hui, CG10200, Drosophila melanogaster

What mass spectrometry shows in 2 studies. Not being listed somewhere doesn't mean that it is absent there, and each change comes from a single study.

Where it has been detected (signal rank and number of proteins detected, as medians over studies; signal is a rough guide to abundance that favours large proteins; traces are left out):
• prepupa; #1300 of 6900 (1 study)
• larva; #1300 of 5100 (2 studies, 680 to 1900)

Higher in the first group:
• fat body of third instar Drosophila melanogaster larvae; POLγ exonuclease-deficient mtDNA mutator vs tamas wild-type control: 4.5× (n=4)
• whole third instar Drosophila melanogaster larvae; POLγ exonuclease-deficient mtDNA mutator vs tamas wild-type control: 1.6× (n=4)